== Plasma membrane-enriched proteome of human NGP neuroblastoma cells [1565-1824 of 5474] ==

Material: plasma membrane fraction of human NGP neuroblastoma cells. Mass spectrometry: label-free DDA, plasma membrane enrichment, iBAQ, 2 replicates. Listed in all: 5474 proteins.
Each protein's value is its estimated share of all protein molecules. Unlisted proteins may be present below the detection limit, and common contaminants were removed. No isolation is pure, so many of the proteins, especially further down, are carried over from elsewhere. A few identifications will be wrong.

Gene	Description	Amount (ppm)	Known location
OSTM1	Osteopetrosis-associated transmembrane protein 1	65	lysosome
RDH14	Retinol dehydrogenase 14	64	
COPZ1	Coatomer subunit zeta-1	64	cytoplasm and Golgi
DTD1	D-aminoacyl-tRNA deacylase 1	64	nucleus and cytoplasm
LZIC	Protein LZIC	64	
REEP2	Receptor expression-enhancing protein 2	64	membrane
YIF1A	Protein YIF1A	64	endoplasmic reticulum and Golgi
FADS1	Acyl-CoA (8-3)-desaturase	64	endoplasmic reticulum and mitochondrion
CTNNB1	Catenin beta-1	64	cytoplasm and nucleus
HP1BP3	Heterochromatin protein 1-binding protein 3	64	nucleus and chromosome
RFC3	Replication factor C subunit 3	63	nucleus
RETREG3	Reticulophagy regulator 3	63	endoplasmic reticulum
CCDC97	Coiled-coil domain-containing protein 97	63	nucleus
SMC3	Structural maintenance of chromosomes protein 3	63	nucleus and chromosome
ENO2	Gamma-enolase	63	cytoplasm and cell membrane
TMEM9B	Transmembrane protein 9B	63	lysosome and early endosome membrane
POLDIP3	Polymerase delta-interacting protein 3	63	nucleus and cytoplasm
COMMD9	COMM domain-containing protein 9	63	nucleus and cytoplasmic vesicle
ATP2B3	Plasma membrane calcium-transporting ATPase 3	63	cell membrane and presynaptic cell membrane
DIAPH1	Protein diaphanous homolog 1	63	cell membrane and cell projection
LPCAT1	Lysophosphatidylcholine acyltransferase 1	63	endoplasmic reticulum and Golgi
CHCHD6	MICOS complex subunit MIC25	63	mitochondrion
FKBP7	Peptidyl-prolyl cis-trans isomerase FKBP7	63	endoplasmic reticulum
SSRP1	FACT complex subunit SSRP1	63	nucleus and nucleolus
USP14	Ubiquitin carboxyl-terminal hydrolase 14	63	cytoplasm and cell membrane
PDAP1	28 kDa heat- and acid-stable phosphoprotein	63	
LRRC47	Leucine-rich repeat-containing protein 47	63	
EXOSC3	Exosome complex component RRP40	63	cytoplasm and nucleus
PSMD6	26S proteasome non-ATPase regulatory subunit 6	63	
ORMDL1	ORM1-like protein 1	63	endoplasmic reticulum
FAF1	FAS-associated factor 1	63	nucleus
NSG2	Neuronal vesicle trafficking-associated protein 2	62	membrane and Golgi
UBXN1	UBX domain-containing protein 1	62	cytoplasm
TMEM14C	Transmembrane protein 14C	62	mitochondrion
NAMPT	Nicotinamide phosphoribosyltransferase	62	nucleus and cytoplasm
SCD5	Stearoyl-CoA desaturase 5	62	endoplasmic reticulum
PPP5C	Serine/threonine-protein phosphatase 5	62	nucleus and cytoplasm
ROR2	Tyrosine-protein kinase transmembrane receptor ROR2	62	cell membrane
TMEM41B	Transmembrane protein 41B	62	endoplasmic reticulum and endomembrane system
SLC10A4	Sodium/bile acid cotransporter 4	62	cell membrane
NOP2	28S rRNA (cytosine(4447)-C(5))-methyltransferase	62	nucleus and nucleolus
DNM2	Dynamin-2	61	cytoplasm and cytoskeleton
UBTD2	Ubiquitin domain-containing protein 2	61	cytoplasm
RIDA	2-iminobutanoate/2-iminopropanoate deaminase	61	cytoplasm and nucleus
CAPN1	Calpain-1 catalytic subunit	61	cytoplasm and cell membrane
FLNA	Filamin-A	61	cytoplasm and cell cortex
CNN3	Calponin-3	61	
PSMF1	Proteasome inhibitor PI31 subunit	61	cytoplasm and endoplasmic reticulum
CFAP20	Cilia- and flagella-associated protein 20	61	nucleus and cytoplasm
SCD	Stearoyl-CoA desaturase	61	endoplasmic reticulum
EIF5B	Eukaryotic translation initiation factor 5B	61	cytoplasm
NAT10	RNA cytidine acetyltransferase	61	nucleus and nucleolus
ARPC5	Actin-related protein 2/3 complex subunit 5	61	cytoplasm and cytoskeleton
SKIC8	Superkiller complex protein 8	61	nucleus and cytoplasm
USP5	Ubiquitin carboxyl-terminal hydrolase 5	61	cytoplasm and stress granule
NOC2L	Nucleolar complex protein 2 homolog	61	nucleus and nucleoplasm
CDK6	Cyclin-dependent kinase 6	60	cytoplasm and nucleus
GPM6B	Neuronal membrane glycoprotein M6-b	60	cell membrane
MYG1	MYG1 exonuclease	60	nucleus and nucleoplasm
ALDOC	Fructose-bisphosphate aldolase C	60	
LYPLA1	Acyl-protein thioesterase 1	60	cytoplasm and cell membrane
PIGS	GPI-anchor transamidase component PIGS	60	endoplasmic reticulum
SNRPA1	U2 small nuclear ribonucleoprotein A'	60	nucleus
TAGLN2	Transgelin-2	60	
HDLBP	Vigilin	60	cytoplasm and nucleus
LSS	Lanosterol synthase	60	endoplasmic reticulum
PRPF4	U4/U6 small nuclear ribonucleoprotein Prp4	60	nucleus
CYB5A	Cytochrome b5	60	endoplasmic reticulum and microsome membrane
ASAH1	Acid ceramidase	60	lysosome and secreted
SNX2	Sorting nexin-2	60	early endosome membrane and cell projection
KCTD12	BTB/POZ domain-containing protein KCTD12	60	presynaptic cell membrane and postsynaptic cell membrane
XPOT	Exportin-T	60	nucleus and cytoplasm
GLUD1/GLUD2	Glutamate dehydrogenase 1, mitochondrial	59	mitochondrion and endoplasmic reticulum
CTSA	Lysosomal protective protein	59	lysosome
PRMT5	Protein arginine N-methyltransferase 5	59	cytoplasm and nucleus
TPM2	Tropomyosin beta chain	59	cytoplasm and cytoskeleton
SNRPF	Small nuclear ribonucleoprotein F	59	cytoplasm and cytosol
EDIL3	EGF-like repeat and discoidin I-like domain-containing protein 3	59	secreted
B3GAT3	Galactosylgalactosylxylosylprotein 3-beta-glucuronosyltransferase 3	59	Golgi
PSMD1	26S proteasome non-ATPase regulatory subunit 1	59	
PAM16	Mitochondrial import inner membrane translocase subunit TIM16	59	mitochondrion
EXOSC7	Exosome complex component RRP42	59	nucleus and nucleolus
HMGB3	High mobility group protein B3	59	nucleus and chromosome
COLGALT1	Procollagen galactosyltransferase 1	59	endoplasmic reticulum
TVP23B	Golgi apparatus membrane protein TVP23 homolog B	59	membrane
AAAS	Aladin	59	nucleus and nuclear pore complex
CPLX2	Complexin-2	59	cytoplasm and cytosol
RBM28	RNA-binding protein 28	59	nucleus and nucleolus
CEBPZ	CCAAT/enhancer-binding protein zeta	59	nucleus
VPS26B	Vacuolar protein sorting-associated protein 26B	59	cytoplasm and membrane
ACOT13	Acyl-coenzyme A thioesterase 13	58	cytoplasm and cytosol
NMD3	60S ribosomal export protein NMD3	58	cytoplasm and nucleus
TNPO1	Transportin-1	58	cytoplasm and nucleus
CTDSP2	Carboxy-terminal domain RNA polymerase II polypeptide A small phosphatase 2	58	nucleus
DRG1	Developmentally-regulated GTP-binding protein 1	58	nucleus and cytoplasm
SLC39A3	Zinc transporter ZIP3	58	cell membrane and apical cell membrane
ARF6	ADP-ribosylation factor 6	58	cytoplasm and cytosol
DNAAF5	Dynein axonemal assembly factor 5	58	cytoplasm and dynein axonemal particle
AGPAT1	1-acyl-sn-glycerol-3-phosphate acyltransferase alpha	58	endoplasmic reticulum
TIMM17B	Mitochondrial import inner membrane translocase subunit Tim17-B	58	mitochondrion
MYO1C	Unconventional myosin-Ic	58	cytoplasm and nucleus
NDUFB1	NADH dehydrogenase [ubiquinone] 1 beta subcomplex subunit 1	58	mitochondrion
RAB30	Ras-related protein Rab-30	58	membrane and Golgi
MTREX	Exosome RNA helicase MTR4	58	nucleus and nucleoplasm
ENAH	Protein enabled homolog	58	cytoplasm and cytoskeleton
DNAJC10	DnaJ homolog subfamily C member 10	58	endoplasmic reticulum
H1-3	Histone H1.3	58	nucleus and chromosome
SCP2	Sterol carrier protein 2	57	peroxisome and cytoplasm
HSPB1	Heat shock protein beta-1	57	cytoplasm and nucleus
GPR89B/GPR89A	Golgi pH regulator B	57	Golgi
STARD3	StAR-related lipid transfer protein 3	57	late endosome membrane
PMPCB	Mitochondrial-processing peptidase subunit beta	57	mitochondrion
TM2D3	TM2 domain-containing protein 3	57	membrane
COMMD3	COMM domain-containing protein 3	57	cytoplasm and nucleus
PRPSAP2	Phosphoribosyl pyrophosphate synthase-associated protein 2	57	
MCTS1	Malignant T-cell-amplified sequence 1	57	cytoplasm
MANEA	Glycoprotein endo-alpha-1,2-mannosidase	57	Golgi
LTA4H	Leukotriene A-4 hydrolase	56	cytoplasm
MSMO1	Methylsterol monooxygenase 1	56	endoplasmic reticulum
PEA15	Astrocytic phosphoprotein PEA-15	56	cytoplasm
ATAD1	Outer mitochondrial transmembrane helix translocase	56	mitochondrion and peroxisome
RRP7A	Ribosomal RNA-processing protein 7 homolog A	56	nucleus and nucleolus
RAB34	Ras-related protein Rab-34	56	cytoplasm and Golgi
CHD4	Chromodomain-helicase-DNA-binding protein 4	56	nucleus and cytoplasm
PDXP	Chronophin	56	cytoplasm and cytosol
COX6A1	Cytochrome c oxidase subunit 6A1, mitochondrial	56	mitochondrion
EFNB2	Ephrin-B2	56	cell membrane and cell junction
MPST	3-mercaptopyruvate sulfurtransferase	56	cytoplasm and mitochondrion
MOB4	MOB-like protein phocein	56	cytoplasm and perinuclear region
CKAP5	Cytoskeleton-associated protein 5	56	cytoplasm and cytoskeleton
TSG101	Tumor susceptibility gene 101 protein	56	cytoplasm and early endosome membrane
INHBE	Inhibin beta E chain	56	secreted
UCHL3	Ubiquitin carboxyl-terminal hydrolase isozyme L3	56	cytoplasm
PRKAR1A	cAMP-dependent protein kinase type I-alpha regulatory subunit	55	cell membrane
PSMD8	26S proteasome non-ATPase regulatory subunit 8	55	
PPM1L	Protein phosphatase 1L	55	membrane
TMEM263	Transmembrane protein 263	55	membrane
MAP4K4	Mitogen-activated protein kinase kinase kinase kinase 4	55	cytoplasm
ATL1	Atlastin-1	55	endoplasmic reticulum and Golgi
ZNG1A/ZNG1B/ZNG1E/…	Zinc-regulated GTPase metalloprotein activator 1A	55	nucleus
DBI	Acyl-CoA-binding protein	55	endoplasmic reticulum and Golgi
TUBA1C	Tubulin alpha-1C chain	55	cytoplasm and cytoskeleton
ATG3	Ubiquitin-like-conjugating enzyme ATG3	55	cytoplasm
MACROH2A2	Core histone macro-H2A.2	55	nucleus and chromosome
RPE	Ribulose-phosphate 3-epimerase	55	
EXOSC8	Exosome complex component RRP43	54	cytoplasm and nucleus
RABAC1	Prenylated Rab acceptor protein 1	54	cell membrane and cytoplasm
TCERG1	Transcription elongation regulator 1	54	nucleus
TMEM50A	Transmembrane protein 50A	54	membrane
TNPO3	Transportin-3	54	nucleus and cytoplasm
FAM98A	Protein FAM98A	54	
EIF3J	Eukaryotic translation initiation factor 3 subunit J	54	cytoplasm
NEDD8	Ubiquitin-like protein NEDD8	54	nucleus
GOLGA5	Golgin subfamily A member 5	54	Golgi
TMEM41A	Transmembrane protein 41A	54	membrane
SLC4A7	Sodium bicarbonate cotransporter 3	54	basolateral cell membrane and apical cell membrane
TSPAN14	Tetraspanin-14	54	cell membrane
TMEM59	Transmembrane protein 59	54	late endosome membrane and lysosome
POMK	Protein O-mannose kinase	54	endoplasmic reticulum
ELAPOR2	Endosome/lysosome-associated apoptosis and autophagy regulator family member 2	54	cell membrane
SDF4	45 kDa calcium-binding protein	54	Golgi and cytoplasm
UQCRQ	Cytochrome b-c1 complex subunit 8	54	mitochondrion
NAPG	Gamma-soluble NSF attachment protein	54	membrane and Golgi
FAM241B	Protein FAM241B	54	membrane
MCM7	DNA replication licensing factor MCM7	54	nucleus and chromosome
TIMM23/TIMM23B	Mitochondrial import inner membrane translocase subunit Tim23	54	mitochondrion
MFAP3	Microfibril-associated glycoprotein 3	53	cell membrane
GMPR2	GMP reductase 2	53	
PRMT3	Protein arginine N-methyltransferase 3	53	cytoplasm and cytosol
PACC1	Proton-activated chloride channel	53	cell membrane
SUGT1	Protein SGT1 homolog	53	cytoplasm and nucleus
OPA1	Dynamin-like GTPase OPA1, mitochondrial	53	mitochondrion
RFC2	Replication factor C subunit 2	53	nucleus
PPIF	Peptidyl-prolyl cis-trans isomerase F, mitochondrial	53	mitochondrion
DDX19A	ATP-dependent RNA helicase DDX19A	53	cytoplasm and nucleus
SCAF4	SR-related and CTD-associated factor 4	53	nucleus
TLCD3B	Ceramide synthase	53	Golgi and endoplasmic reticulum
SLC7A14	Solute carrier family 7 member 14	52	lysosome
EXOC5	Exocyst complex component 5	52	cytoplasm and midbody
RAB33B	Ras-related protein Rab-33B	52	Golgi and preautophagosomal structure membrane
SMAP	Small acidic protein	52	
NOL9	Polynucleotide 5'-hydroxyl-kinase NOL9	52	nucleus and nucleolus
POP1	Ribonucleases P/MRP protein subunit POP1	52	nucleus and nucleolus
EIF2B5	Translation initiation factor eIF2B subunit epsilon	52	cytoplasm and cytosol
POLR2H	DNA-directed RNA polymerases I, II, and III subunit RPABC3	52	nucleus and nucleolus
BOP1	Ribosome biogenesis protein BOP1	52	nucleus and nucleolus
SLC12A2	Solute carrier family 12 member 2	52	basolateral cell membrane
EIF2B2	Translation initiation factor eIF2B subunit beta	52	cytoplasm and cytosol
BLOC1S6	Biogenesis of lysosome-related organelles complex 1 subunit 6	52	cytoplasm and membrane
SMC1A	Structural maintenance of chromosomes protein 1A	52	nucleus and chromosome
UBQLN4	Ubiquilin-4	52	nucleus and cytoplasm
PCYOX1L	Prenylcysteine oxidase 1-like	52	secreted
IQGAP1	Ras GTPase-activating-like protein IQGAP1	51	cell membrane and nucleus
ARPC1B	Actin-related protein 2/3 complex subunit 1B	51	cytoplasm and cytoskeleton
TALDO1	Transaldolase	51	nucleus and cytoplasm
INSR	Insulin receptor	51	cell membrane and late endosome
AFDN	Afadin	51	cell junction and adherens junction
LSM14A	Protein LSM14 homolog A	51	cytoplasm and p-body
YIPF6	Protein YIPF6	51	Golgi
PABPC4	Polyadenylate-binding protein 4	51	cytoplasm
NUP160	Nuclear pore complex protein Nup160	51	nucleus and nuclear pore complex
COPS2	COP9 signalosome complex subunit 2	51	cytoplasm and nucleus
TIMM9	Mitochondrial import inner membrane translocase subunit Tim9	51	mitochondrion
RAB3GAP2	Rab3 GTPase-activating protein non-catalytic subunit	51	cytoplasm and endoplasmic reticulum
NCSTN	Nicastrin	51	membrane and cytoplasmic vesicle membrane
MARVELD1	MARVEL domain-containing protein 1	51	cell membrane and cytoplasm
EIF2AK2	Interferon-induced, double-stranded RNA-activated protein kinase	51	cytoplasm and nucleus
FTL	Ferritin light chain	51	cytoplasmic vesicle and autophagosome
RRP1	Ribosomal RNA processing protein 1 homolog A	51	nucleus and nucleolus
SLC35B1	Solute carrier family 35 member B1	51	endoplasmic reticulum
MAP2K6	Dual specificity mitogen-activated protein kinase kinase 6	51	nucleus and cytoplasm
NDUFS6	NADH dehydrogenase [ubiquinone] iron-sulfur protein 6, mitochondrial	51	mitochondrion
SNX3	Sorting nexin-3	51	early endosome and cytoplasmic vesicle
HSPA6/HSPA7	Heat shock 70 kDa protein 6	51	
LYAR	Cell growth-regulating nucleolar protein	51	nucleus and nucleolus
DDT/DDTL	D-dopachrome decarboxylase	51	cytoplasm
TOMM34	Mitochondrial import receptor subunit TOM34	50	cytoplasm and mitochondrion
WDR43	WD repeat-containing protein 43	50	nucleus and nucleolus
QARS1	Glutamine--tRNA ligase	50	cytoplasm and cytosol
HDGFL3	Hepatoma-derived growth factor-related protein 3	50	nucleus
EIF3G	Eukaryotic translation initiation factor 3 subunit G	50	cytoplasm and nucleus
CNRIP1	CB1 cannabinoid receptor-interacting protein 1	50	
ALG1	Chitobiosyldiphosphodolichol beta-mannosyltransferase	50	endoplasmic reticulum
CFDP1	Craniofacial development protein 1	50	chromosome and centromere
MIA3	Transport and Golgi organization protein 1 homolog	50	endoplasmic reticulum
ARHGAP1	Rho GTPase-activating protein 1	50	cytoplasm
PRKRA	Interferon-inducible double-stranded RNA-dependent protein kinase activator A	50	cytoplasm and perinuclear region
GMFB	Glia maturation factor beta	50	
UBE2V2	Ubiquitin-conjugating enzyme E2 variant 2	50	
RRAGC	Ras-related GTP-binding protein C	50	cytoplasm and nucleus
NOLC1	Nucleolar and coiled-body phosphoprotein 1	50	nucleus and nucleolus
RRAGA	Ras-related GTP-binding protein A	50	cytoplasm and nucleus
CNOT1	CCR4-NOT transcription complex subunit 1	50	cytoplasm and p-body
SEC24C	Protein transport protein Sec24C	50	cytoplasmic vesicle and copii-coated vesicle membrane
HDHD5	Haloacid dehalogenase-like hydrolase domain-containing 5	49	
CMSS1	Protein CMSS1	49	
GSTO1	Glutathione S-transferase omega-1	49	cytoplasm and cytosol
DNAJC9	DnaJ homolog subfamily C member 9	49	nucleus and cytoplasm
SEC61A2	Protein transport protein Sec61 subunit alpha isoform 2	49	endoplasmic reticulum
EIF2A	Eukaryotic translation initiation factor 2A	49	
GPRIN3	G protein-regulated inducer of neurite outgrowth 3	49	
DNAJC11	DnaJ homolog subfamily C member 11	49	mitochondrion
PIGT	GPI-anchor transamidase component PIGT	49	endoplasmic reticulum
EIF4B	Eukaryotic translation initiation factor 4B	49	
EIF3E	Eukaryotic translation initiation factor 3 subunit E	49	cytoplasm and nucleus
SMNDC1	Survival of motor neuron-related-splicing factor 30	49	nucleus and cajal body
HPCA	Neuron-specific calcium-binding protein hippocalcin	49	cytoplasm and cytosol
NAA10	N-alpha-acetyltransferase 10	49	cytoplasm and nucleus
NDUFAF3	NADH dehydrogenase [ubiquinone] 1 alpha subcomplex assembly factor 3	49	nucleus and mitochondrion
MICOS10	MICOS complex subunit MIC10	49	mitochondrion
GALNT14	Polypeptide N-acetylgalactosaminyltransferase 14	49	Golgi
HIKESHI	Protein Hikeshi	49	cytoplasm and cytosol
TFAM	Transcription factor A, mitochondrial	49	mitochondrion
UBE2K	Ubiquitin-conjugating enzyme E2 K	49	cytoplasm
HIGD2A	HIG1 domain family member 2A, mitochondrial	49	mitochondrion
CFL2	Cofilin-2	49	nucleus and cytoplasm
TENM3	Teneurin-3	49	cell membrane and cell projection
RANBP2	E3 SUMO-protein ligase RanBP2	49	nucleus and nuclear pore complex
ZDHHC5	Palmitoyltransferase ZDHHC5	49	cell membrane and synapse
PDCD4	Programmed cell death protein 4	49	nucleus and cytoplasm